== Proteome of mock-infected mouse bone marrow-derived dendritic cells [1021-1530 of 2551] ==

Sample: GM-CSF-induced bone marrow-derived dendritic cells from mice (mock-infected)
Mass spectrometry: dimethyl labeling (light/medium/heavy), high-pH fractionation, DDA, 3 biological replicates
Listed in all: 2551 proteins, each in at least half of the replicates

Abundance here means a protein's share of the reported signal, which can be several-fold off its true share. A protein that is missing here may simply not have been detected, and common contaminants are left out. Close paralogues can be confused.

1021. Pls3  76 ppm
1022. Ndufc2  76 ppm
1023. Mpc1  76 ppm
1024. Emb  75 ppm
1025. Icam1  75 ppm
1026. Ndufb4  75 ppm
1027. Wdr46  74 ppm
1028. Emc2  74 ppm
1029. Snrpd2  74 ppm
1030. Ube2m  74 ppm
1031. Psmc1  73 ppm
1032. Vps52  73 ppm
1033. Ndufv2  73 ppm
1034. Itgal  73 ppm
1035. Atg7  73 ppm
1036. Ahcyl2  73 ppm
1037. G3bp1  73 ppm
1038. Wars1  73 ppm
1039. Acaca  73 ppm
1040. Pgls  73 ppm
1041. Suclg2  72 ppm
1042. Rab21  72 ppm
1043. Psmb8  72 ppm
1044. Ndufa6  72 ppm
1045. Snu13  72 ppm
1046. Glrx  71 ppm
1047. Sec63  71 ppm
1048. Adss2  71 ppm
1049. Plpbp  71 ppm
1050. Ehd1  71 ppm
1051. Psmc4  71 ppm
1052. Ssr1  71 ppm
1053. Scamp2  71 ppm
1054. H2-DMb1  71 ppm
1055. Dock10  70 ppm
1056. Tnpo1/Tnpo2  70 ppm
1057. Dctn2  70 ppm
1058. Ifitm3  70 ppm
1059. Eloc  70 ppm
1060. Mmut  70 ppm
1061. Hvcn1  70 ppm
1062. Stk10  69 ppm
1063. Fgr  69 ppm
1064. Pmm2  69 ppm
1065. Cd180  69 ppm
1066. Sec61g  69 ppm
1067. Grn  69 ppm
1068. Apeh  68 ppm
1069. Khsrp  68 ppm
1070. Stk24/Stk26  68 ppm
1071. Ncln  68 ppm
1072. Acot13  68 ppm
1073. Twf2  68 ppm
1074. Snrpb/Snrpn  68 ppm
1075. Itgb1  68 ppm
1076. Ube2v1  68 ppm
1077. Cope  68 ppm
1078. Nsdhl  68 ppm
1079. Iars1  68 ppm
1080. Abcg1  68 ppm
1081. Galnt7  68 ppm
1082. Pdxk  68 ppm
1083. Hprt1  67 ppm
1084. Hdlbp  67 ppm
1085. Anp32b  67 ppm
1086. Gnas  67 ppm
1087. Prpf19  67 ppm
1088. Usp14  67 ppm
1089. Ist1  66 ppm
1090. Dhcr7  66 ppm
1091. Acad9  66 ppm
1092. Golga2  66 ppm
1093. Pgap1  66 ppm
1094. Phf5a  66 ppm
1095. Srprb  66 ppm
1096. Sec31a  66 ppm
1097. Lpcat2  66 ppm
1098. Gspt1/Gspt2  66 ppm
1099. Cisd2  66 ppm
1100. Macf1  65 ppm
1101. Pafah1b1  65 ppm
1102. Far1  65 ppm
1103. FAM120A  65 ppm
1104. Vps13c  64 ppm
1105. Htatip2  64 ppm
1106. Dst  64 ppm
1107. Sptbn1  64 ppm
1108. Marcks  64 ppm
1109. Pycard  64 ppm
1110. Aprt  64 ppm
1111. Copg1  64 ppm
1112. Psmd14  64 ppm
1113. Tlr7  64 ppm
1114. Otub1  63 ppm
1115. Top2b  63 ppm
1116. Dock8  63 ppm
1117. Dynlrb1  63 ppm
1118. Trim28  63 ppm
1119. Pmpca  63 ppm
1120. Pcmt1  63 ppm
1121. Tuba4a  63 ppm
1122. Ddb1  63 ppm
1123. Coa3  63 ppm
1124. Ldhb  63 ppm
1125. Eci1  62 ppm
1126. Lilrb4a/Lilrb4b  62 ppm
1127. Ptbp1  62 ppm
1128. Psmb10  62 ppm
1129. Rras  62 ppm
1130. Rab9a  62 ppm
1131. Ube2v2  62 ppm
1132. Psmb7  62 ppm
1133. Kgd4  62 ppm
1134. Emc1  62 ppm
1135. Snap23  61 ppm
1136. Apool  61 ppm
1137. Dpm1  61 ppm
1138. Txndc17  61 ppm
1139. Synj2bp  61 ppm
1140. Emc3  61 ppm
1141. S100a8  61 ppm
1142. Mta2  61 ppm
1143. Cbx3  61 ppm
1144. Gnb1  60 ppm
1145. Xpnpep1  60 ppm
1146. Gbp3  60 ppm
1147. Lamtor1  60 ppm
1148. Siglec1  60 ppm
1149. Dnpep  60 ppm
1150. Timm50  59 ppm
1151. Clec7a  59 ppm
1152. Sec22b  59 ppm
1153. Btf3  59 ppm
1154. Nhlrc3  59 ppm
1155. Dad1  58 ppm
1156. Numa1  58 ppm
1157. Ccdc47  58 ppm
1158. Fus  58 ppm
1159. Kras  58 ppm
1160. Timm8b  58 ppm
1161. Ube2i  58 ppm
1162. Psmd7  57 ppm
1163. Smpdl3b  57 ppm
1164. Opa1  57 ppm
1165. Creld2  57 ppm
1166. Plaur  57 ppm
1167. Pfdn2  57 ppm
1168. Nt5c  57 ppm
1169. Nmt1  57 ppm
1170. Atg3  56 ppm
1171. Bax  56 ppm
1172. Pdcd10  56 ppm, found in 2 of 3
1173. Pmpcb  56 ppm
1174. Map1s  55 ppm
1175. Lars1  55 ppm
1176. Ndufs2  55 ppm
1177. Mesd  55 ppm
1178. Lrrfip1  55 ppm
1179. Rbm39  55 ppm
1180. Pald1  55 ppm
1181. Tmpo  54 ppm
1182. Ndufb8  54 ppm
1183. Cyp51a1  54 ppm
1184. F13a1  54 ppm
1185. Rexo2  54 ppm
1186. Fnbp1  54 ppm
1187. Tm9sf4  54 ppm
1188. Hebp1  54 ppm
1189. Pgam5  54 ppm
1190. Cyp4f3  54 ppm
1191. Nudc  54 ppm
1192. Clptm1  53 ppm
1193. Snrpd3  53 ppm
1194. Nup43  53 ppm
1195. Lypla1  53 ppm
1196. Cse1l  53 ppm
1197. Aldh4a1  53 ppm
1198. Top1  53 ppm
1199. Hint2  53 ppm
1200. Ddx21  53 ppm
1201. Adpgk  53 ppm
1202. Banf1  53 ppm
1203. Csde1  52 ppm
1204. Get3  52 ppm
1205. Tm9sf3  52 ppm
1206. Pi4k2a  52 ppm
1207. Bin1  52 ppm
1208. Arf5  52 ppm
1209. Jpt1  52 ppm
1210. Cers2  52 ppm
1211. Bcap29  52 ppm
1212. Daglb  52 ppm
1213. Plaa  52 ppm
1214. Nutf2  52 ppm
1215. Aco1  51 ppm
1216. Cdk2  51 ppm
1217. Copz1  51 ppm
1218. Stx3  51 ppm
1219. Elob  51 ppm
1220. Tpd52  50 ppm
1221. Ndufb11  50 ppm
1222. Pgrmc1  50 ppm
1223. Rab5a  50 ppm
1224. Htra2  50 ppm
1225. Lpl  50 ppm
1226. C1qb  50 ppm
1227. Idh3g  50 ppm
1228. Srsf5  50 ppm
1229. Luc7l2  50 ppm
1230. Atp13a1  50 ppm
1231. Eif5b  49 ppm
1232. Sap18  49 ppm
1233. Rp2  49 ppm
1234. Prkacb  49 ppm
1235. Cd300lf  49 ppm
1236. Amdhd2  49 ppm
1237. Dync1i2  49 ppm
1238. Yars1  49 ppm
1239. Degs1  49 ppm
1240. Sdhaf2  49 ppm
1241. Skp1  49 ppm
1242. Clybl  49 ppm
1243. Sec11c  49 ppm
1244. Alg5  49 ppm
1245. Aacs  49 ppm
1246. Smarca5  49 ppm
1247. Ndufa13  48 ppm
1248. Eif4h  48 ppm
1249. Dtd2  48 ppm
1250. Lamtor2  48 ppm
1251. Rbm3  48 ppm
1252. Plch1  48 ppm
1253. Nln  48 ppm
1254. Myadm  48 ppm
1255. Afg3l2  48 ppm
1256. Sel1l  48 ppm
1257. Api5  47 ppm
1258. Gnai3  47 ppm
1259. Nlrx1  47 ppm
1260. Hsdl1  47 ppm
1261. Gart  47 ppm
1262. Tlr2  46 ppm
1263. Wasf2  46 ppm
1264. Abcb7  46 ppm
1265. Eif3f  46 ppm
1266. Rcc1  46 ppm
1267. Ctbp2  46 ppm
1268. Mt-Cyb  46 ppm
1269. Ola1  46 ppm
1270. Fen1  46 ppm
1271. Apoo  46 ppm
1272. Dnaja1  45 ppm
1273. Ndufb10  45 ppm
1274. B4galnt1  45 ppm
1275. Oasl2  45 ppm
1276. Arsb  45 ppm
1277. Efhd2  45 ppm
1278. Ndufa12  45 ppm
1279. Slirp  45 ppm
1280. Ap2s1  45 ppm
1281. Prps1  44 ppm
1282. Safb  44 ppm
1283. Hacd3  44 ppm
1284. Ndufb6  44 ppm
1285. Gpx4  44 ppm
1286. Naa15  44 ppm
1287. Gabarap  44 ppm
1288. Nup98  44 ppm
1289. Ap1m1  43 ppm
1290. Pcyt1a/Pcyt1b  43 ppm
1291. Alyref/Alyref2  43 ppm
1292. Hmox1  43 ppm
1293. Cnpy3  43 ppm
1294. Ube2d3/Ube2d2b/Ube2d2  43 ppm
1295. Lss  43 ppm
1296. Ankfy1  43 ppm
1297. Cd14  43 ppm
1298. Psmd12  43 ppm
1299. Dhrs7  42 ppm
1300. Ttn  42 ppm
1301. Tollip  42 ppm
1302. Ifih1  42 ppm
1303. Cbr3  42 ppm
1304. Glrx5  42 ppm
1305. Pygb  42 ppm
1306. Niban1  42 ppm
1307. Apbb1ip  42 ppm
1308. Ruvbl1  42 ppm
1309. Gfm1  42 ppm
1310. Srrt  41 ppm
1311. Abce1  41 ppm
1312. Micos13  41 ppm
1313. Pnpt1  41 ppm
1314. Rpl37a  41 ppm
1315. Uchl5  41 ppm
1316. Vps41  41 ppm
1317. Samm50  41 ppm
1318. Mob1a/Mob1b  41 ppm
1319. Cacybp  40 ppm
1320. Marcksl1  40 ppm
1321. Dbt  40 ppm
1322. Oga  40 ppm
1323. Cd84  40 ppm
1324. Supt16h  40 ppm
1325. Smc3  40 ppm
1326. Aldh16a1  40 ppm
1327. Fkbp11  40 ppm
1328. Coro2a  40 ppm
1329. Mcemp1  40 ppm
1330. Arfgef2  40 ppm, found in 2 of 3
1331. Txnl1  40 ppm
1332. Slc15a4  40 ppm
1333. Vamp3/Vamp2  39 ppm
1334. Cltb  39 ppm
1335. Flot2  39 ppm
1336. Cmc1  39 ppm
1337. Stk3  39 ppm
1338. Dync1li1  39 ppm
1339. Fis1  38 ppm
1340. Clcn7  38 ppm
1341. Rigi  38 ppm
1342. Ppid  38 ppm
1343. Vrk1  38 ppm
1344. Preb  38 ppm
1345. RTRAF  38 ppm
1346. Eif4e  38 ppm
1347. Nop58  38 ppm
1348. Timm10  38 ppm
1349. Nop56  38 ppm
1350. Ube2k  38 ppm
1351. Ndufa8  38 ppm
1352. Fam162a  38 ppm
1353. Rab3d  38 ppm
1354. Slc39a7  38 ppm
1355. Sdcbp  38 ppm
1356. Mapk14  38 ppm
1357. Trappc3  38 ppm
1358. Man2a1  37 ppm
1359. Abcd1  37 ppm
1360. Ncf4  37 ppm
1361. Cers6  37 ppm
1362. Pgrmc2  37 ppm
1363. U2af1  37 ppm
1364. Eif6  37 ppm
1365. Gnaq  37 ppm
1366. Ddx1  36 ppm
1367. Sec62  36 ppm
1368. Dhrs4  36 ppm
1369. Tlr13  36 ppm
1370. Tm9sf2  36 ppm
1371. Sptlc2  36 ppm
1372. Cul2  36 ppm
1373. Gorasp2  36 ppm
1374. Gas7  36 ppm
1375. Ndufb9  36 ppm
1376. Flot1  36 ppm
1377. Acp6  36 ppm
1378. Lrrfip2  35 ppm
1379. Acp2  35 ppm
1380. Mtx1  35 ppm
1381. Rpl36  35 ppm
1382. Nptn  35 ppm
1383. Ap3m1  35 ppm
1384. Smpdl3a  35 ppm
1385. Ssbp1  35 ppm
1386. Chmp2a  35 ppm
1387. Ranbp2  35 ppm
1388. Dhrs7b  35 ppm
1389. Csrp1  35 ppm
1390. Surf4  35 ppm
1391. Srp54  34 ppm
1392. Psmb9  34 ppm
1393. Commd3  34 ppm
1394. Ifi211  34 ppm
1395. Gmps  34 ppm
1396. Myo18a  34 ppm
1397. Rer1  34 ppm
1398. Ppil1  34 ppm
1399. Rala  34 ppm
1400. Kars1  34 ppm
1401. Uba2  34 ppm
1402. Dnajc10  34 ppm
1403. C1qc  34 ppm
1404. Tars1  34 ppm
1405. Dapk1  34 ppm
1406. Entpd1  34 ppm
1407. Rae1  34 ppm
1408. Snrnp40  34 ppm
1409. Dnm1l  34 ppm
1410. Ppa1  33 ppm
1411. Psmd5  33 ppm
1412. Sppl2a  33 ppm
1413. Clpx  33 ppm
1414. Tomm34  33 ppm
1415. Cars1  33 ppm
1416. Pi4ka  33 ppm
1417. Ipo4  33 ppm
1418. Rab32  33 ppm
1419. Sbds  33 ppm
1420. Rhoc  33 ppm
1421. Lypla2  33 ppm
1422. Cad  33 ppm
1423. Ptma  33 ppm
1424. Ogfr  33 ppm
1425. Aup1  33 ppm
1426. Iah1  33 ppm
1427. Csf1r  33 ppm
1428. Timm8a1  33 ppm
1429. Atp2a3  32 ppm
1430. Tmtc3  32 ppm
1431. Exoc4  32 ppm
1432. Ptpn12  32 ppm
1433. Nt5c3a  32 ppm
1434. Adsl  32 ppm
1435. Cpt2  32 ppm
1436. Pfdn5  32 ppm
1437. Golt1b  32 ppm
1438. Nploc4  32 ppm
1439. Syngr1  32 ppm
1440. Cyp20a1  32 ppm
1441. Ppp2r2a  32 ppm
1442. Rab31  32 ppm
1443. Vps16  32 ppm
1444. Mrpl4  32 ppm
1445. Rbm25  32 ppm
1446. Pgp  32 ppm
1447. Aldh1l1  32 ppm
1448. Dek  32 ppm
1449. Uqcrh  31 ppm
1450. Spr  31 ppm
1451. Casp1  31 ppm
1452. Isyna1  31 ppm
1453. Arhgap17  31 ppm
1454. Purb  31 ppm
1455. Ripk1  31 ppm
1456. Pdhx  31 ppm
1457. Galk2  31 ppm
1458. Tmem205  31 ppm
1459. Blmh  31 ppm
1460. Ythdf3/Ythdf1/Ythdf2  31 ppm
1461. Gripap1  31 ppm
1462. Xpo1  30 ppm
1463. Casp3  30 ppm
1464. Ergic1  30 ppm
1465. Srxn1  30 ppm, found in 2 of 3
1466. Sf3a2  30 ppm
1467. Lrrc47  30 ppm
1468. Cdipt  30 ppm
1469. Ccdc22  30 ppm
1470. Gpx1  30 ppm
1471. Plxna1  30 ppm
1472. Fndc3a  30 ppm
1473. Stard5  30 ppm
1474. Ddt  30 ppm
1475. Ap3d1  30 ppm
1476. Fscn1  30 ppm
1477. Tacc1  30 ppm
1478. Sh3pxd2b  30 ppm
1479. Usp9x  30 ppm
1480. Alox5  30 ppm
1481. Sgta  29 ppm
1482. Src/Yes1  29 ppm
1483. Hck  29 ppm
1484. Naxd  29 ppm
1485. Bub3  29 ppm
1486. Tmem214  29 ppm
1487. Thop1  29 ppm
1488. Eif2ak2  29 ppm
1489. Pdcd5  29 ppm
1490. Acbd3  29 ppm
1491. Arl8a  29 ppm
1492. Pdlim5  29 ppm
1493. Chmp1b1/Chmp1b2  29 ppm
1494. Celf2  29 ppm
1495. Sord  29 ppm
1496. Gmfb  28 ppm
1497. Mrpl15  28 ppm
1498. Gapvd1  28 ppm
1499. Atad3a  28 ppm
1500. Rufy1  28 ppm
1501. Rprd1b  28 ppm
1502. Acat2  28 ppm
1503. Akr1b8/Akr1b7  28 ppm
1504. H2-T23  28 ppm
1505. Vac14  28 ppm
1506. Aldh6a1  28 ppm
1507. Ergic3  28 ppm
1508. Apmap  28 ppm
1509. Ncstn  28 ppm
1510. Ptpa  28 ppm
1511. Map2k1  28 ppm
1512. Cast  28 ppm
1513. Ndufa5  28 ppm
1514. Sf3a3  28 ppm
1515. Prex1  28 ppm
1516. Sf3b5  27 ppm
1517. Acad8  27 ppm
1518. Itga5  27 ppm
1519. Apex1  27 ppm
1520. Ppp6c  27 ppm
1521. Snx18  27 ppm, found in 2 of 3
1522. Gng2  27 ppm
1523. Edf1  27 ppm
1524. Mfsd10  27 ppm
1525. Adprh  27 ppm
1526. Tor1aip2  27 ppm
1527. C3  27 ppm
1528. Gk  27 ppm
1529. Nub1  27 ppm
1530. Atg5  27 ppm